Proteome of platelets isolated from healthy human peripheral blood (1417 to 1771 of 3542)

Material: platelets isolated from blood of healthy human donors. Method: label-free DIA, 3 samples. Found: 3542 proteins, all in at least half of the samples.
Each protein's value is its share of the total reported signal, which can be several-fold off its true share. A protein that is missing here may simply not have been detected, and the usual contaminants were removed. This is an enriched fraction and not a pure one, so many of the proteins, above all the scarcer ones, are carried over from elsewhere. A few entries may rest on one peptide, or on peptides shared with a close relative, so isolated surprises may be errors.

ALDH4A1: 39 ppm, usual location: mitochondrion; NDUFA9: 39 ppm, usual location: mitochondrion; NAA10: 39 ppm, usual location: cytoplasm and nucleus; RAP1A: 39 ppm, usual location: cell membrane and cytoplasm; IGHV2-5: 39 ppm, usual location: secreted and cell membrane; NTPCR: 39 ppm; OPA1: 39 ppm, usual location: mitochondrion; STAMBP: 39 ppm, usual location: nucleus and membrane; RAB31: 39 ppm, usual location: Golgi and early endosome; XYLT2: 39 ppm, usual location: Golgi and secreted; LRRC57: 39 ppm, usual location: membrane; ANGPT1: 39 ppm, usual location: secreted; RALGAPA2: 39 ppm, usual location: cytoplasm; COMMD4: 39 ppm, usual location: cytoplasm and nucleus; CRELD1: 39 ppm, usual location: membrane; HYCC1: 39 ppm, usual location: cytoplasm and cytosol; BCR: 39 ppm, usual location: postsynaptic density and cell projection; RBM24/RBM38: 39 ppm, usual location: nucleus and cytoplasm; WDR44: 39 ppm, usual location: cytoplasm and cytosol; LAMTOR4: 39 ppm, usual location: lysosome; NDUFS2: 39 ppm, usual location: mitochondrion; CD8A: 38 ppm, usual location: cell membrane and secreted; TESC: 38 ppm, usual location: nucleus and cytoplasm; SMS: 38 ppm; RAB5B: 38 ppm, usual location: cell membrane and early endosome membrane.
PPP6C: 38 ppm, usual location: mitochondrion and cytoplasm; SLC25A6: 38 ppm, usual location: mitochondrion and membrane; PPP1R3E: 38 ppm; PCK2: 38 ppm, usual location: mitochondrion; SLMAP: 38 ppm, usual location: cell membrane and sarcolemma; REPS2: 38 ppm, usual location: cytoplasm; C2CD2L: 38 ppm, usual location: endoplasmic reticulum and cell membrane; ENSA: 38 ppm, usual location: cytoplasm; MOB1B: 38 ppm, usual location: cytoplasm and nucleus; GK: 38 ppm, usual location: mitochondrion and nucleus; NDUFS4: 38 ppm, usual location: mitochondrion; STX4: 38 ppm, usual location: cell membrane and cell projection; DNPEP: 38 ppm, usual location: cytoplasm; TIMP3: 38 ppm, usual location: secreted and extracellular space; PDGFA: 38 ppm, usual location: secreted; MAPKAPK3: 38 ppm, usual location: nucleus and cytoplasm; CIRBP: 38 ppm, usual location: nucleus and nucleoplasm; YIPF6: 37 ppm, usual location: Golgi; MICU1: 37 ppm, usual location: mitochondrion; CHMP6: 37 ppm, usual location: endomembrane system and endosome membrane; ITIH1: 37 ppm, usual location: secreted; RHEB: 37 ppm, usual location: endomembrane system and lysosome; MYCT1: 37 ppm, usual location: nucleus; ACSL4: 37 ppm, usual location: mitochondrion and peroxisome; OGDH: 37 ppm, usual location: mitochondrion and nucleus.
PRKCQ: 37 ppm, usual location: cytoplasm and cell membrane; PKN1: 37 ppm, usual location: cytoplasm and nucleus; PPA2: 37 ppm, usual location: mitochondrion; LAMP2: 37 ppm, usual location: lysosome and endosome membrane; EIF2A: 37 ppm; FUBP1: 37 ppm, usual location: nucleus; EHBP1L1: 37 ppm, usual location: endosome; RBX1: 37 ppm, usual location: cytoplasm and nucleus; PIP4K2C: 37 ppm, usual location: endoplasmic reticulum and cytoplasm; PFDN5: 37 ppm, usual location: nucleus and cytoplasm; GTPBP2: 37 ppm; OTUB1: 37 ppm, usual location: cytoplasm; PPP6R2: 37 ppm, usual location: cytoplasm; BCL2L2: 37 ppm, usual location: mitochondrion; TOMM34: 37 ppm, usual location: cytoplasm and mitochondrion; PIK3R1: 37 ppm; GLS: 37 ppm, usual location: mitochondrion and cytoplasm; ACAA1: 37 ppm, usual location: peroxisome; CCDC93: 37 ppm, usual location: early endosome; MAPK3: 37 ppm, usual location: cytoplasm and nucleus; ITIH2: 37 ppm, usual location: secreted; RIPOR3: 37 ppm; NRDC: 37 ppm, usual location: mitochondrion and cell projection; IGHV3-73: 37 ppm, usual location: secreted and cell membrane; CALU: 37 ppm, usual location: endoplasmic reticulum and Golgi.
DBI: 37 ppm, usual location: endoplasmic reticulum and Golgi; LSM5: 37 ppm, usual location: nucleus; LST1: 37 ppm, usual location: membrane and Golgi; VAV3: 37 ppm; ARAP1: 37 ppm, usual location: cytoplasm and Golgi; NIPSNAP3A: 37 ppm, usual location: cytoplasm and cytosol; TBCE: 37 ppm, usual location: cytoplasm and cytoskeleton; MTCH2: 37 ppm, usual location: mitochondrion; ADSL: 36 ppm; SMAD1/SMAD5: 36 ppm, usual location: cytoplasm and nucleus; OLA1: 36 ppm, usual location: cytoplasm and nucleus; PRKCA: 36 ppm, usual location: cytoplasm and cell membrane; PTBP1: 36 ppm, usual location: nucleus; PSMD13: 36 ppm; PITPNA: 36 ppm, usual location: cytoplasm and nucleus; NFKB1: 36 ppm, usual location: cytoplasm and nucleus; IFT25: 36 ppm, usual location: cell projection and cilium; NUCB1: 36 ppm, usual location: Golgi and cytoplasm; PPP1R9B: 36 ppm, usual location: cytoplasm and cytoskeleton; SERPINE2: 36 ppm, usual location: secreted and extracellular space; OPA3: 36 ppm, usual location: mitochondrion; PSMD12: 36 ppm; TRPM4: 36 ppm, usual location: cell membrane and endoplasmic reticulum; COPS8: 36 ppm, usual location: cytoplasm and nucleus; EFL1: 36 ppm.
CLASP1: 36 ppm, usual location: cytoplasm and cytoskeleton; GART: 36 ppm; PIK3R6: 36 ppm, usual location: cytoplasm and cell membrane; HMGCL: 36 ppm, usual location: mitochondrion and peroxisome; LIMA1: 36 ppm, usual location: cytoplasm and cell junction; INPP5K: 36 ppm, usual location: endoplasmic reticulum and cytoplasm; NDUFS5: 36 ppm, usual location: mitochondrion; CTPS1: 36 ppm, usual location: cytoplasm and cytosol; TMEM40: 36 ppm, usual location: membrane; ATP5PD: 35 ppm, usual location: mitochondrion; HACD3: 35 ppm, usual location: endoplasmic reticulum; UCHL5: 35 ppm, usual location: cytoplasm and nucleus; TOR4A: 35 ppm, usual location: membrane; AGPS: 35 ppm, usual location: peroxisome; NEK7: 35 ppm, usual location: nucleus and cytoplasm; FBXO4: 35 ppm, usual location: cytoplasm; MCTP1: 35 ppm, usual location: cytoplasmic vesicle and secretory vesicle; NDUFB4: 35 ppm, usual location: mitochondrion; PPP3CB: 35 ppm, usual location: cytoplasm; RAB33A: 35 ppm, usual location: cell membrane; CST3: 35 ppm, usual location: secreted; TBC1D10B: 35 ppm, usual location: cytoplasm and cell membrane; AIMP1: 35 ppm, usual location: nucleus and cytoplasm; SLC16A3: 35 ppm, usual location: cell membrane and basolateral cell membrane; AGK: 35 ppm, usual location: mitochondrion.
TPP1: 35 ppm, usual location: lysosome and melanosome; DOK1: 35 ppm, usual location: cytoplasm and nucleus; ALDH6A1: 35 ppm, usual location: mitochondrion; SPPL2A: 35 ppm, usual location: late endosome membrane and lysosome; RAB18: 35 ppm, usual location: endoplasmic reticulum and Golgi; COPS5: 35 ppm, usual location: cytoplasm and cytosol; SPINT2: 35 ppm, usual location: cell membrane and cytoplasm; PRKAA1: 35 ppm, usual location: cytoplasm and nucleus; ACADSB: 35 ppm, usual location: mitochondrion; GNPDA1: 35 ppm, usual location: cytoplasm; MMUT: 35 ppm, usual location: mitochondrion and cytoplasm; NT5C3A: 35 ppm, usual location: cytoplasm and endoplasmic reticulum; AVEN: 35 ppm, usual location: endomembrane system; CUL2: 35 ppm, usual location: nucleus; AP3M1: 35 ppm, usual location: Golgi and cytoplasmic vesicle membrane; AHSG: 35 ppm, usual location: secreted; RIT1: 35 ppm, usual location: cell membrane; MPI: 35 ppm, usual location: cytoplasm; RELN: 35 ppm, usual location: secreted and extracellular space; RAB3GAP2: 35 ppm, usual location: cytoplasm and endoplasmic reticulum; RAB6C: 35 ppm, usual location: nucleus and cytoplasm; SLC35A4: 35 ppm, usual location: mitochondrion; TSTD1: 35 ppm, usual location: cytoplasm and perinuclear region; PFDN6: 35 ppm; PTGR1: 35 ppm, usual location: cytoplasm.
RPS21: 35 ppm, usual location: cytoplasm and cytosol; RAB35: 34 ppm, usual location: cell membrane and membrane; ACAT1: 34 ppm, usual location: mitochondrion; AIF1: 34 ppm, usual location: cytoplasm and cytoskeleton; ADD3: 34 ppm, usual location: cytoplasm and cytoskeleton; ECE1: 34 ppm, usual location: cell membrane; EML3: 34 ppm, usual location: cytoplasm and cytoskeleton; ARL6IP1: 34 ppm, usual location: endomembrane system and endoplasmic reticulum; DTYMK: 34 ppm; MYO5A: 34 ppm; COMMD9: 34 ppm, usual location: nucleus and cytoplasmic vesicle; TUBG1: 34 ppm, usual location: cytoplasm and cytoskeleton; LIN7C: 34 ppm, usual location: cell membrane and basolateral cell membrane; TSC22D4: 34 ppm, usual location: nucleus and cytoplasm; GLRX3: 34 ppm, usual location: cytoplasm and cytosol; EIF2S3: 34 ppm, usual location: cytoplasm and cytosol; EML4: 34 ppm, usual location: cytoplasm and cytoskeleton; APPL1: 34 ppm, usual location: early endosome membrane and nucleus; CDC42BPB: 34 ppm, usual location: cytoplasm and cell membrane; ARCN1: 34 ppm, usual location: cytoplasm and Golgi; COPS6: 34 ppm, usual location: nucleus and cytoplasm; IL17RA: 34 ppm, usual location: cell membrane and secreted; IGFBP3: 34 ppm, usual location: secreted and nucleus; STRN4: 34 ppm, usual location: cytoplasm; PTER: 34 ppm, usual location: cytoplasm and cytosol.
EGF: 34 ppm, usual location: membrane; TMEM30A: 34 ppm, usual location: membrane and cell membrane; ADPRS: 34 ppm, usual location: nucleus and cytoplasm; EIF3G: 34 ppm, usual location: cytoplasm and nucleus; KIF5B: 34 ppm, usual location: cytoplasm and cytoskeleton; GSK3B: 34 ppm, usual location: cytoplasm and nucleus; LYPLAL1: 34 ppm, usual location: cytoplasm and cytosol; QARS1: 34 ppm, usual location: cytoplasm and cytosol; NIPSNAP2: 33 ppm, usual location: mitochondrion; STRIP1: 33 ppm, usual location: cytoplasm; RANGAP1: 33 ppm, usual location: cytoplasm and nucleus; NUDT5: 33 ppm, usual location: nucleus; PDGFB: 33 ppm, usual location: secreted; HSDL1: 33 ppm, usual location: mitochondrion; GSTM4: 33 ppm, usual location: cytoplasm; ETHE1: 33 ppm, usual location: cytoplasm and nucleus; QNG1: 33 ppm; IGHV3-15: 33 ppm, usual location: secreted and cell membrane; GOLPH3L: 33 ppm, usual location: Golgi; MBLAC2: 33 ppm, usual location: endoplasmic reticulum and cell membrane; USP24: 33 ppm; SFXN3: 33 ppm, usual location: mitochondrion; IFT27: 33 ppm, usual location: cell projection and cilium; NAA15: 33 ppm, usual location: cytoplasm and nucleus; APOC3: 33 ppm, usual location: secreted.
MTCH1: 33 ppm, usual location: mitochondrion; RAB27A: 33 ppm, usual location: membrane and melanosome; DNAJB11: 33 ppm, usual location: endoplasmic reticulum; RPLP1: 33 ppm; ARL1: 33 ppm, usual location: Golgi and membrane; SBDS: 33 ppm, usual location: cytoplasm and nucleus; EIF2B3: 33 ppm, usual location: cytoplasm and cytosol; KIF13B: 33 ppm, usual location: cytoplasm and cytoskeleton; PLXNB3: 33 ppm, usual location: cell membrane; MRPS22: 33 ppm, usual location: mitochondrion; ARMC10: 33 ppm, usual location: endoplasmic reticulum and mitochondrion; DPP7: 32 ppm, usual location: lysosome and cytoplasmic vesicle; MPV17: 32 ppm, usual location: mitochondrion; STXBP1: 32 ppm, usual location: cytoplasm and cytosol; PIP5K1C: 32 ppm, usual location: cell membrane and endomembrane system; DGLUCY: 32 ppm, usual location: mitochondrion; ABHD10: 32 ppm, usual location: mitochondrion; DLGAP4: 32 ppm, usual location: membrane; XRN1: 32 ppm, usual location: cytoplasm; RABGEF1: 32 ppm, usual location: cytoplasm and early endosome; CHMP3: 32 ppm, usual location: cytoplasm and cytosol; TRNT1: 32 ppm, usual location: mitochondrion and cytoplasm; TLN2: 32 ppm, usual location: cytoplasm and cell junction; FOCAD: 32 ppm, usual location: cell junction and focal adhesion; PLXNB2: 32 ppm, usual location: cell membrane.
AASDHPPT: 32 ppm, usual location: cytoplasm and cytosol; FH: 32 ppm, usual location: mitochondrion and cytoplasm; SDHA: 32 ppm, usual location: mitochondrion; ATAD3A: 32 ppm, usual location: mitochondrion; CUL3: 32 ppm, usual location: nucleus and Golgi; SSR3: 32 ppm, usual location: endoplasmic reticulum; IGHV4-4: 32 ppm, usual location: secreted and cell membrane; PSMD14: 31 ppm; GRB10: 31 ppm, usual location: cytoplasm; ATG4B: 31 ppm, usual location: cytoplasm and cytosol; CD59: 31 ppm, usual location: cell membrane and secreted; ATP5PF: 31 ppm, usual location: mitochondrion; RPS3A: 31 ppm, usual location: cytoplasm and nucleus; TAB2: 31 ppm, usual location: membrane and endosome membrane; CYP20A1: 31 ppm, usual location: membrane; GALK2: 31 ppm; HTATIP2: 31 ppm, usual location: cytoplasm; SYNCRIP: 31 ppm, usual location: cytoplasm and microsome; MCEMP1: 31 ppm, usual location: membrane; MCFD2: 31 ppm, usual location: endoplasmic reticulum and Golgi; DPY19L1: 31 ppm, usual location: endoplasmic reticulum; SERPINF2: 31 ppm, usual location: secreted; CIAO1: 31 ppm, usual location: cytoplasm; ACTR10: 31 ppm, usual location: cytoplasm and cytoskeleton; TEX264: 31 ppm, usual location: endoplasmic reticulum and cytoplasmic vesicle.
DLG1: 31 ppm, usual location: cell membrane and basolateral cell membrane; BARGIN/SH3BP1: 31 ppm, usual location: cell membrane and cytoplasm; IGHV3-64D: 31 ppm, usual location: secreted and cell membrane; CTBP1: 31 ppm, usual location: cytoplasm and nucleus; JPT2: 31 ppm, usual location: cytoplasm and nucleus; SRM: 31 ppm; EIF4EBP1: 31 ppm, usual location: cytoplasm and nucleus; MT-CO2: 31 ppm, usual location: mitochondrion; SESTD1: 31 ppm; EOGT: 31 ppm, usual location: endoplasmic reticulum; RABGGTA: 31 ppm; RASA1: 31 ppm, usual location: cytoplasm; GSTM2: 31 ppm, usual location: cytoplasm; RABL6: 31 ppm, usual location: cytoplasm and nucleus; HIBCH: 31 ppm, usual location: mitochondrion; PPIP5K2: 31 ppm, usual location: cytoplasm and cytosol; EHHADH: 31 ppm, usual location: peroxisome; SLC27A3: 31 ppm, usual location: mitochondrion; AHCYL1: 31 ppm, usual location: endoplasmic reticulum and cytoplasm; VPS25: 31 ppm, usual location: cytoplasm and endosome membrane; PGLYRP2: 31 ppm, usual location: secreted and membrane; ARHGAP25: 31 ppm; ALDH18A1: 31 ppm, usual location: mitochondrion; LEMD2: 31 ppm, usual location: nucleus and cytoplasm; DCUN1D1: 31 ppm, usual location: nucleus and cytoplasm.
TMEM43: 31 ppm, usual location: endoplasmic reticulum and nucleus; BRCC3: 31 ppm, usual location: nucleus and cytoplasm; EMD: 31 ppm, usual location: nucleus; PLA2G15: 31 ppm, usual location: lysosome and secreted; UFC1: 30 ppm; GOLGA2: 30 ppm, usual location: Golgi and endoplasmic reticulum; GGCT: 30 ppm; ZPR1: 30 ppm, usual location: nucleus and nucleolus; NDST1: 30 ppm, usual location: Golgi; MT-ND1: 30 ppm, usual location: mitochondrion; NT5C: 30 ppm, usual location: cytoplasm; OSBP: 30 ppm, usual location: cytoplasm and cytosol; ACAP2: 30 ppm, usual location: cell membrane and endosome membrane; CACYBP: 30 ppm, usual location: nucleus and cytoplasm; DHRS7B: 30 ppm, usual location: endoplasmic reticulum; PRRC2A: 30 ppm, usual location: cytoplasm and nucleus; PTK2B: 30 ppm, usual location: cytoplasm and perinuclear region; F12: 30 ppm, usual location: secreted; GOLGB1: 30 ppm, usual location: Golgi; COX6A1: 30 ppm, usual location: mitochondrion; DNAJC3: 30 ppm, usual location: endoplasmic reticulum; LRG1: 30 ppm, usual location: secreted; CPNE3: 30 ppm, usual location: nucleus and cytoplasm; TBCC: 30 ppm, usual location: cytoplasm; NAXE: 30 ppm, usual location: mitochondrion and secreted.
COL4A2: 30 ppm, usual location: secreted and extracellular space; APIP: 30 ppm, usual location: cytoplasm; TXNL1: 30 ppm, usual location: cytoplasm and nucleus; SNX6: 30 ppm, usual location: early endosome and early endosome membrane; ANXA1: 30 ppm, usual location: nucleus and cytoplasm; FAM177A1: 30 ppm; CHCHD3: 30 ppm, usual location: mitochondrion and cytoplasm; APOC2: 30 ppm, usual location: secreted; EIF3K: 30 ppm, usual location: nucleus and cytoplasm; HADH: 30 ppm, usual location: mitochondrion; RPN2: 30 ppm, usual location: endoplasmic reticulum; FKBP8: 30 ppm, usual location: mitochondrion; NDUFS8: 30 ppm, usual location: mitochondrion; LIMK1: 30 ppm, usual location: cytoplasm and nucleus; UBL4A: 29 ppm, usual location: cytoplasm and cytosol; ACTL6A: 29 ppm, usual location: nucleus; LAMTOR1: 29 ppm, usual location: lysosome and late endosome membrane; SQSTM1: 29 ppm, usual location: cytoplasmic vesicle and autophagosome; COG6: 29 ppm, usual location: Golgi; ERO1B: 29 ppm, usual location: endoplasmic reticulum; ASPH: 29 ppm, usual location: endoplasmic reticulum and sarcoplasmic reticulum membrane; DAG1: 29 ppm, usual location: secreted and extracellular space; KPNB1: 29 ppm, usual location: cytoplasm and nucleus; MDP1: 29 ppm; CRTAP: 29 ppm, usual location: secreted and extracellular space.
IKBKB: 29 ppm, usual location: cytoplasm and nucleus; ARSA: 29 ppm, usual location: endoplasmic reticulum and lysosome; ECHS1: 29 ppm, usual location: mitochondrion; INPP5D: 29 ppm, usual location: cytoplasm and cell membrane; CD58: 29 ppm, usual location: cell membrane; LZTFL1: 29 ppm, usual location: cytoplasm; DDX1: 29 ppm, usual location: nucleus and cytoplasm; FRMD4B: 29 ppm, usual location: cytoplasm and cytoskeleton; CPNE2: 29 ppm, usual location: cytoplasm and nucleus; MON2: 29 ppm, usual location: early endosome membrane; GPS1: 29 ppm, usual location: cytoplasm and nucleus; LACTB: 29 ppm, usual location: mitochondrion; TRIP10: 29 ppm, usual location: cytoplasm and cytoskeleton; HIBADH: 29 ppm, usual location: mitochondrion; INPP1: 29 ppm; CMPK1: 29 ppm, usual location: nucleus and cytoplasm; RBM8A: 29 ppm, usual location: nucleus and cytoplasm; PDGFD: 29 ppm, usual location: secreted; IAH1: 29 ppm; C8A: 29 ppm, usual location: secreted and target cell membrane; YOD1: 29 ppm, usual location: cytoplasm; GNPNAT1: 29 ppm, usual location: Golgi and endosome membrane; EIF2S2: 29 ppm, usual location: cytoplasm and cytosol; ERLEC1: 29 ppm, usual location: endoplasmic reticulum; H2BC12/H2BC12L/H2BC5/…: 29 ppm, usual location: nucleus and chromosome.
NDUFA6: 29 ppm, usual location: mitochondrion; CAPN2: 29 ppm, usual location: cytoplasm and cell membrane; PEX7: 29 ppm, usual location: cytoplasm and cytosol; GLCE: 29 ppm, usual location: Golgi; TMX3: 29 ppm, usual location: endoplasmic reticulum.